mmsA-1 (Methylmalonate-semialdehyde dehydrogenase), Pseudomonas putida [Q88Q97]

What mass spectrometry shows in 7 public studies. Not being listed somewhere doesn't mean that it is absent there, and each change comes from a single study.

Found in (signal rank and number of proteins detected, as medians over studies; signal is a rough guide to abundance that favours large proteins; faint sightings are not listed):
- cultured cells	#760 of 1800 (7 studies, 480 to 980)

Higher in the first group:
- acetate vs glucose as carbon source — Pseudomonas putida KT2440 wild-type strain cultures — 3.5-fold (n=3)
- acetate-evolved clone vs parental strain, both grown in 100 mM acetate — genome-reduced Pseudomonas putida KT2440 SEM1.4 cells grown on acetate minimal medium — 3.5-fold (n=4)
- gacA E197K and fabB L77P double mutant vs parental strain, both grown in 100 mM acetate — genome-reduced Pseudomonas putida KT2440 SEM1.4 cells grown on acetate minimal medium — 1.8-fold (n=4)

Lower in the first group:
- 1 g/L isoprenol vs glucose — Pseudomonas putida KT2440 wild-type cells carrying plasmid pTE518 — 1.6-fold (n=2)
- CRISPRi of PP_0812, PP_0815 vs control strain — Pseudomonas putida KT2440 isoprenol-producing CRISPRi strains — 5.6-fold (n=3)
- CRISPRi of PP_0812, PP_1769 vs control strain — Pseudomonas putida KT2440 isoprenol-producing CRISPRi strains — 2.7-fold (n=3)
- CRISPRi of PP_0812, PP_4189 vs control strain — Pseudomonas putida KT2440 isoprenol-producing CRISPRi strains — 2.8-fold (n=3)
- CRISPRi of PP_0813, PP_0815, PP_1317 vs control strain — Pseudomonas putida KT2440 isoprenol-producing CRISPRi strains — 2.8-fold (n=3)